Title: Glycomuricholic acid

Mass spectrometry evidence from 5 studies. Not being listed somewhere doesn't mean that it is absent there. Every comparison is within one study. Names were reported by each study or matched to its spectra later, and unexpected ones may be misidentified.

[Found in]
• blood plasma (Homo sapiens) — 4 studies
• blood serum (Homo sapiens) — 1 study
• blood serum (Homo sapiens with Plasmodium falciparum) — 1 study
• urine (Homo sapiens) — 1 study
• feces (Mus musculus) — 1 study